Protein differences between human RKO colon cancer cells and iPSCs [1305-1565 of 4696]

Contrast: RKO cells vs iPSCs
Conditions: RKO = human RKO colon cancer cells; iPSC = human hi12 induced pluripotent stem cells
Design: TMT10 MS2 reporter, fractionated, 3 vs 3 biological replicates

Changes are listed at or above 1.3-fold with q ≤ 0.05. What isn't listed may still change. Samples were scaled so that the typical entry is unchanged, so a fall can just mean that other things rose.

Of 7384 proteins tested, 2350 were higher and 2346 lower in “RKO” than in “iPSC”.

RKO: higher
gene,description,factor,replicates agreeing
ACAT1,"Acetyl-CoA acetyltransferase, mitochondrial",2.5-fold,3/3
TSEN34,tRNA-splicing endonuclease subunit Sen34,2.5-fold,3/3
NDUFS4,"NADH dehydrogenase [ubiquinone] iron-sulfur protein 4, mitochondrial",2.4-fold,3/3
IRAK4,Interleukin-1 receptor-associated kinase 4,2.4-fold,3/3
C15orf40,UPF0235 protein C15orf40,2.4-fold,3/3
RIC8B,Chaperone Ric-8B,2.4-fold,3/3
MOCS2,Molybdopterin synthase catalytic subunit,2.4-fold,3/3
RGS19/RGS17/RGS20,Regulator of G-protein signaling 19,2.4-fold,3/3
ZCCHC4,rRNA N(6)-adenosine-methyltransferase ZCCHC4,2.4-fold,3/3
HOMER3,Homer protein homolog 3,2.4-fold,3/3
SEC16A,Protein transport protein Sec16A,2.4-fold,3/3
MORC3,MORC family CW-type zinc finger protein 3,2.4-fold,3/3
HMGN4,High mobility group nucleosome-binding domain-containing protein 4,2.4-fold,3/3
CENPB,Major centromere autoantigen B,2.4-fold,3/3
RRN3/RRN3P2,RNA polymerase I-specific transcription initiation factor RRN3,2.4-fold,3/3
SLC27A2,Long-chain fatty acid transport protein 2,2.4-fold,3/3
TCAF1,TRPM8 channel-associated factor 1,2.4-fold,3/3
GYG1,Glycogenin-1,2.4-fold,3/3
CTU2,Cytoplasmic tRNA 2-thiolation protein 2,2.4-fold,3/3
LRCH1,Leucine-rich repeat and calponin homology domain-containing protein 1,2.4-fold,3/3
UBE3C,Ubiquitin-protein ligase E3C,2.4-fold,3/3
OSBPL8,Oxysterol-binding protein-related protein 8,2.4-fold,3/3
GPATCH11,G patch domain-containing protein 11,2.4-fold,3/3
TXNDC5,Thioredoxin domain-containing protein 5,2.4-fold,3/3
UFC1,Ubiquitin-fold modifier-conjugating enzyme 1,2.4-fold,3/3
DHX32,Putative pre-mRNA-splicing factor ATP-dependent RNA helicase DHX32,2.4-fold,3/3
CPNE2,Copine-2,2.4-fold,3/3
BRI3BP,BRI3-binding protein,2.4-fold,3/3
CDAN1,Codanin-1,2.4-fold,3/3
ZCRB1,Zinc finger CCHC-type and RNA-binding motif-containing protein 1,2.4-fold,3/3
PI4K2A,Phosphatidylinositol 4-kinase type 2-alpha,2.4-fold,3/3
CALB2,Calretinin,2.4-fold,3/3
GCLM,Glutamate--cysteine ligase regulatory subunit,2.4-fold,3/3
GGH,Gamma-glutamyl hydrolase,2.4-fold,3/3
ZFP36L1,mRNA decay activator protein ZFP36L1,2.4-fold,3/3
PTK2,Focal adhesion kinase 1,2.4-fold,3/3
MT-CO2,Cytochrome c oxidase subunit 2,2.4-fold,3/3
ZNF385A,Zinc finger protein 385A,2.4-fold,3/3
COQ3,"Ubiquinone biosynthesis O-methyltransferase, mitochondrial",2.4-fold,3/3
NFKBIE,NF-kappa-B inhibitor epsilon,2.4-fold,3/3
SLC9A7,Sodium/hydrogen exchanger 7,2.4-fold,3/3
FBXO11,F-box only protein 11,2.4-fold,3/3
PPFIBP1,Liprin-beta-1,2.4-fold,3/3
ENOSF1,Mitochondrial enolase superfamily member 1,2.4-fold,3/3
MRPL52,Large ribosomal subunit protein mL52,2.4-fold,3/3
PIGK,GPI-anchor transamidase,2.4-fold,3/3
TGFB1I1,Transforming growth factor beta-1-induced transcript 1 protein,2.4-fold,3/3
RNH1,Ribonuclease inhibitor,2.4-fold,3/3
PPP1R11,E3 ubiquitin-protein ligase PPP1R11,2.4-fold,3/3
ZBTB21,Zinc finger and BTB domain-containing protein 21,2.4-fold,3/3
REXO4,RNA exonuclease 4,2.4-fold,3/3
SECISBP2L,Selenocysteine insertion sequence-binding protein 2-like,2.4-fold,3/3
TMEM106B,Transmembrane protein 106B,2.4-fold,3/3
IGF2,Insulin-like growth factor 2,2.4-fold,3/3
PSMA5,Proteasome subunit alpha type-5,2.4-fold,3/3
DHODH,"Dihydroorotate dehydrogenase (quinone), mitochondrial",2.3-fold,3/3
CYC1,"Cytochrome c1, heme protein, mitochondrial",2.3-fold,3/3
OPLAH,5-oxoprolinase,2.3-fold,3/3
NCBP1,Nuclear cap-binding protein subunit 1,2.3-fold,3/3
BLTP3A,Bridge-like lipid transfer protein family member 3A,2.3-fold,3/3
ARPC3,Actin-related protein 2/3 complex subunit 3,2.3-fold,3/3
FBXO3,F-box only protein 3,2.3-fold,3/3
GXYLT1,Glucoside xylosyltransferase 1,2.3-fold,3/3
KRR1,KRR1 small subunit processome component homolog,2.3-fold,3/3
ZHX3,Zinc fingers and homeoboxes protein 3,2.3-fold,3/3
RETREG2,Reticulophagy regulator 2,2.3-fold,3/3
KRIT1,Krev interaction trapped protein 1,2.3-fold,3/3
ERO1B,ERO1-like protein beta,2.3-fold,3/3
MED13,Mediator of RNA polymerase II transcription subunit 13,2.3-fold,3/3
HADHB,"Trifunctional enzyme subunit beta, mitochondrial",2.3-fold,3/3
ECHS1,"Enoyl-CoA hydratase, mitochondrial",2.3-fold,3/3
VDAC3,Non-selective voltage-gated ion channel VDAC3,2.3-fold,3/3
TACC1,Transforming acidic coiled-coil-containing protein 1,2.3-fold,3/3
KLHDC10,Kelch domain-containing protein 10,2.3-fold,3/3
GSS,Glutathione synthetase,2.3-fold,3/3
NKRF,NF-kappa-B-repressing factor,2.3-fold,3/3
MCAT,"Malonyl-CoA-acyl carrier protein transacylase, mitochondrial",2.3-fold,3/3
LLPH,Protein LLP homolog,2.3-fold,3/3
CTSZ,Cathepsin Z,2.3-fold,3/3
GPR107,Protein GPR107,2.3-fold,3/3
ADAM9,Disintegrin and metalloproteinase domain-containing protein 9,2.3-fold,3/3
SH3PXD2A,SH3 and PX domain-containing protein 2A,2.3-fold,3/3
PM20D2,Xaa-Arg dipeptidase,2.3-fold,3/3
CUL4A,Cullin-4A,2.3-fold,3/3
GTSE1,G2 and S phase-expressed protein 1,2.3-fold,3/3
SEMA3C,Semaphorin-3C,2.3-fold,3/3
S100P,Protein S100-P,2.3-fold,2/2
LACTB2,Endoribonuclease LACTB2,2.3-fold,3/3
RUFY2,RUN and FYVE domain-containing protein 2,2.3-fold,3/3
PFKM,"ATP-dependent 6-phosphofructokinase, muscle type",2.3-fold,3/3
CSK,Tyrosine-protein kinase CSK,2.3-fold,3/3
PA2G4,Proliferation-associated protein 2G4,2.3-fold,3/3
SLC25A12,"Electrogenic aspartate/glutamate antiporter SLC25A12, mitochondrial",2.3-fold,3/3
GTF2H4,General transcription factor IIH subunit 4,2.3-fold,3/3
FCHSD2,F-BAR and double SH3 domains protein 2,2.3-fold,3/3
RPL22L1,Ribosomal protein eL22-like,2.3-fold,3/3
FASTKD5,"FAST kinase domain-containing protein 5, mitochondrial",2.3-fold,3/3
ANKRD44,Serine/threonine-protein phosphatase 6 regulatory ankyrin repeat subunit B,2.3-fold,3/3
DGAT1,Diacylglycerol O-acyltransferase 1,2.3-fold,3/3
HSDL2,Hydroxysteroid dehydrogenase-like protein 2,2.3-fold,3/3
PIAS3,E3 SUMO-protein ligase PIAS3,2.3-fold,3/3
ARMCX3,Armadillo repeat-containing X-linked protein 3,2.3-fold,3/3
CTSL,Procathepsin L,2.3-fold,3/3
LETMD1,LETM1 domain-containing protein 1,2.3-fold,3/3
PCBP4,Poly(rC)-binding protein 4,2.3-fold,3/3
CDC42EP1,Cdc42 effector protein 1,2.3-fold,3/3
CTSK,Cathepsin K,2.3-fold,3/3
ZYX,Zyxin,2.3-fold,3/3
EED,Polycomb protein EED,2.3-fold,3/3
THAP4,Peroxynitrite isomerase THAP4,2.3-fold,3/3
ZDHHC6,Palmitoyltransferase ZDHHC6,2.3-fold,3/3
ACAD9,"Complex I assembly factor ACAD9, mitochondrial",2.3-fold,3/3
CHORDC1,Cysteine and histidine-rich domain-containing protein 1,2.3-fold,3/3
PKN2,Serine/threonine-protein kinase N2,2.3-fold,3/3
TRMU,Mitochondrial tRNA-specific 2-thiouridylase 1,2.3-fold,3/3
HYPK,Huntingtin-interacting protein K,2.3-fold,3/3
EXOSC8,Exosome complex component RRP43,2.3-fold,3/3
CMC4,Cx9C motif-containing protein 4,2.3-fold,3/3
CC2D1A,Coiled-coil and C2 domain-containing protein 1A,2.3-fold,3/3
ITPR3,"Inositol 1,4,5-trisphosphate-gated calcium channel ITPR3",2.3-fold,3/3
UBQLN1,Ubiquilin-1,2.3-fold,3/3
ERP44,Endoplasmic reticulum resident protein 44,2.3-fold,3/3
YAF2,YY1-associated factor 2,2.3-fold,3/3
TRMT11,tRNA (guanine(10)-N(2))-methyltransferase TRMT11,2.3-fold,3/3
CDV3,Protein CDV3 homolog,2.2-fold,3/3
ETHE1,"Persulfide dioxygenase ETHE1, mitochondrial",2.2-fold,3/3
MICOS10,MICOS complex subunit MIC10,2.2-fold,3/3
AXL,Tyrosine-protein kinase receptor UFO,2.2-fold,3/3
ZFYVE9,Zinc finger FYVE domain-containing protein 9,2.2-fold,3/3
SAPCD2,Suppressor APC domain-containing protein 2,2.2-fold,3/3
METTL8,"tRNA N(3)-cytidine methyltransferase METTL8, mitochondrial",2.2-fold,3/3

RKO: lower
gene,name,factor,replicates agreeing
GSTZ1,Maleylacetoacetate isomerase,3.1-fold,3/3
VSIG10L,V-set and immunoglobulin domain-containing protein 10-like,3.1-fold,3/3
SLC38A9,Neutral amino acid transporter 9,3.1-fold,3/3
ATP8B1,Phospholipid-transporting ATPase IC,3.1-fold,3/3
DDAH2,Putative hydrolase DDAH2,3.1-fold,3/3
SMPD2,Sphingomyelin phosphodiesterase 2,3.1-fold,3/3
COL6A2,Collagen alpha-2(VI) chain,3.1-fold,3/3
ENY2,Transcription and mRNA export factor ENY2,3.1-fold,3/3
IGFBP4,Insulin-like growth factor-binding protein 4,3.1-fold,3/3
FAAH,Fatty-acid amide hydrolase 1,3.1-fold,3/3
GALNT7,N-acetylgalactosaminyltransferase 7,3.1-fold,3/3
CREBBP,CREB-binding protein,3.1-fold,3/3
ABCB6,ATP-binding cassette sub-family B member 6,3.1-fold,3/3
THG1L,Probable tRNA(His) guanylyltransferase,3.1-fold,3/3
EPS8L2,Epidermal growth factor receptor kinase substrate 8-like protein 2,3.1-fold,3/3
LRP5,Low-density lipoprotein receptor-related protein 5,3.1-fold,3/3
ZMYM3,Zinc finger MYM-type protein 3,3.1-fold,3/3
TRIM65,E3 ubiquitin-protein ligase TRIM65,3.1-fold,3/3
CTSC,Dipeptidyl peptidase 1,3.1-fold,3/3
MVD,Diphosphomevalonate decarboxylase,3.1-fold,3/3
DIPK2A,Divergent protein kinase domain 2A,3.1-fold,3/3
KDM2B,Lysine-specific demethylase 2B,3.1-fold,3/3
SPINT2,Kunitz-type protease inhibitor 2,3.1-fold,3/3
HYCC1,Hyccin PI4KA lipid kinase complex subunit 1,3.1-fold,3/3
GRAMD1A,Protein Aster-A,3.1-fold,3/3
RBFA,"Putative ribosome-binding factor A, mitochondrial",3.1-fold,3/3
CDCA7L,Cell division cycle-associated 7-like protein,3.1-fold,3/3
DTNA,Dystrobrevin alpha,3-fold,3/3
ZNF106,Zinc finger protein 106,3-fold,3/3
HEATR5A,HEAT repeat-containing protein 5A,3-fold,3/3
ZMYND8,MYND-type zinc finger-containing chromatin reader ZMYND8,3-fold,3/3
RTN4,Reticulon-4,3-fold,3/3
CACNA2D1,Voltage-dependent calcium channel subunit alpha-2/delta-1,3-fold,3/3
CTTNBP2,Cortactin-binding protein 2,3-fold,3/3
ENG,Endoglin,3-fold,2/2
BCKDHB,"2-oxoisovalerate dehydrogenase subunit beta, mitochondrial",3-fold,3/3
GOLT1B,Vesicle transport protein GOT1B,3-fold,3/3
UACA,Uveal autoantigen with coiled-coil domains and ankyrin repeats,3-fold,3/3
TBCD,Tubulin-specific chaperone D,3-fold,3/3
TIAM1,Rho guanine nucleotide exchange factor TIAM1,3-fold,3/3
KMT2A,Histone-lysine N-methyltransferase 2A,3-fold,3/3
AIDA,"Axin interactor, dorsalization-associated protein",3-fold,3/3
CHD2,Chromodomain-helicase-DNA-binding protein 2,3-fold,3/3
ING4,Inhibitor of growth protein 4,2.9-fold,3/3
FRYL,Protein furry homolog-like,2.9-fold,3/3
NLN,"Neurolysin, mitochondrial",2.9-fold,3/3
ANO10,Anoctamin-10,2.9-fold,3/3
DHTKD1,2-oxoadipate dehydrogenase complex component E1,2.9-fold,3/3
FPGT/TNNI3K,Fucose-1-phosphate guanylyltransferase,2.9-fold,3/3
NCOR1,Nuclear receptor corepressor 1,2.9-fold,3/3
GM2A,Ganglioside GM2 activator,2.9-fold,3/3
CASP3,Caspase-3,2.9-fold,3/3
GALNT14,Polypeptide N-acetylgalactosaminyltransferase 14,2.9-fold,3/3
SERPINB9,Serpin B9,2.9-fold,3/3
CTBP2,C-terminal-binding protein 2,2.9-fold,3/3
UTRN,Utrophin,2.9-fold,3/3
RNF5,E3 ubiquitin-protein ligase RNF5,2.9-fold,3/3
NOMO1,BOS complex subunit NOMO1,2.9-fold,3/3
WFS1,Wolframin,2.9-fold,3/3
TTC9C,Tetratricopeptide repeat protein 9C,2.9-fold,3/3
STARD4,StAR-related lipid transfer protein 4,2.9-fold,3/3
GALNT1,Polypeptide N-acetylgalactosaminyltransferase 1,2.8-fold,3/3
ARHGAP26,Rho GTPase-activating protein 26,2.8-fold,3/3
OCLN,Occludin,2.8-fold,3/3
ETV6,Transcription factor ETV6,2.8-fold,3/3
SPDL1,Protein Spindly,2.8-fold,3/3
LSS,Lanosterol synthase,2.8-fold,3/3
EPHX1,Epoxide hydrolase 1,2.8-fold,3/3
AGPAT4,1-acyl-sn-glycerol-3-phosphate acyltransferase delta,2.8-fold,3/3
BACC1,BPTF-associated chromatin complex component 1,2.8-fold,3/3
ACOT13,Acyl-coenzyme A thioesterase 13,2.8-fold,3/3
C6orf132,Uncharacterized protein C6orf132,2.8-fold,3/3
SCAP,Sterol regulatory element-binding protein cleavage-activating protein,2.8-fold,3/3
NDC1,Nucleoporin NDC1,2.8-fold,3/3
C18orf32,UPF0729 protein C18orf32,2.8-fold,3/3
RALGPS2,Ras-specific guanine nucleotide-releasing factor RalGPS2,2.8-fold,3/3
MDP1,Magnesium-dependent phosphatase 1,2.8-fold,3/3
MGST3,"Glutathione S-transferase 3, mitochondrial",2.8-fold,3/3
ANXA1,Annexin A1,2.8-fold,3/3
DST,Dystonin,2.8-fold,3/3
ZNRF2,E3 ubiquitin-protein ligase ZNRF2,2.8-fold,3/3
GLYR1,Cytokine-like nuclear factor N-PAC,2.8-fold,3/3
RAB4A,Ras-related protein Rab-4A,2.8-fold,3/3
COMTD1,Catechol O-methyltransferase domain-containing protein 1,2.8-fold,3/3
R3HDM4,R3H domain-containing protein 4,2.8-fold,3/3
NCK2,Cytoplasmic protein NCK2,2.8-fold,3/3
STX2,Syntaxin-2,2.8-fold,3/3
PPP4R3B,Serine/threonine-protein phosphatase 4 regulatory subunit 3B,2.8-fold,3/3
CARMIL1,F-actin-uncapping protein LRRC16A,2.8-fold,3/3
GPS2,G protein pathway suppressor 2,2.8-fold,3/3
CRYBG2,Beta/gamma crystallin domain-containing protein 2,2.8-fold,3/3
ZMIZ1,Zinc finger MIZ domain-containing protein 1,2.8-fold,3/3
CEP44,Centrosomal protein of 44 kDa,2.7-fold,3/3
SPP1,Osteopontin,2.7-fold,3/3
NCOR2,Nuclear receptor corepressor 2,2.7-fold,3/3
AKR1C1/AKR1C4,Aldo-keto reductase family 1 member C1,2.7-fold,3/3
DAG1,Dystroglycan 1,2.7-fold,3/3
BGN,Biglycan,2.7-fold,3/3
LDB1,LIM domain-binding protein 1,2.7-fold,3/3
TMEM131L,Transmembrane protein 131-like,2.7-fold,3/3
SYNM,Synemin,2.7-fold,3/3
SHROOM3,Protein Shroom3,2.7-fold,3/3
MAN2A1,Alpha-mannosidase 2,2.7-fold,3/3
TPM2,Tropomyosin beta chain,2.7-fold,3/3
ETV3,ETS translocation variant 3,2.7-fold,3/3
ZNF141/ZNF519/ZNF732,Zinc finger protein 141,2.7-fold,2/2
CDCA2,Cell division cycle-associated protein 2,2.7-fold,3/3
SACS,Sacsin,2.7-fold,3/3
MAN2C1,Alpha-mannosidase 2C1,2.7-fold,3/3
KRAS,GTPase KRas,2.7-fold,3/3
RRAS2,Ras-related protein R-Ras2,2.7-fold,3/3
PWWP2A,PWWP domain-containing protein 2A,2.7-fold,3/3
LRG1,Leucine-rich alpha-2-glycoprotein,2.7-fold,3/3
DENND2B,DENN domain-containing protein 2B,2.7-fold,3/3
CROCC,Rootletin,2.7-fold,3/3
AP4S1,AP-4 complex subunit sigma-1,2.7-fold,3/3
ZNF687,Zinc finger protein 687,2.7-fold,3/3
POTEE/POTEF/POTEI/…,POTE ankyrin domain family member E,2.7-fold,3/3
POLR1G,DNA-directed RNA polymerase I subunit RPA34,2.7-fold,3/3
HMGXB4,HMG domain-containing protein 4,2.7-fold,3/3
CUL7,Cullin-7,2.7-fold,3/3
CEP68,Centrosomal protein of 68 kDa,2.7-fold,2/2
TFDP2,Transcription factor Dp-2,2.7-fold,3/3
TMCO3,Transmembrane and coiled-coil domain-containing protein 3,2.7-fold,3/3
REEP6,Receptor expression-enhancing protein 6,2.7-fold,3/3
SNAPC5,snRNA-activating protein complex subunit 5,2.7-fold,3/3
MSH3,DNA mismatch repair protein Msh3,2.7-fold,3/3
UBE2D3,Ubiquitin-conjugating enzyme E2 D3,2.6-fold,3/3
LIPT2,"Octanoyl-[acyl-carrier-protein]:protein N-octanoyltransferase LIPT2, mitochondrial",2.6-fold,3/3
AHR,Aryl hydrocarbon receptor,2.6-fold,3/3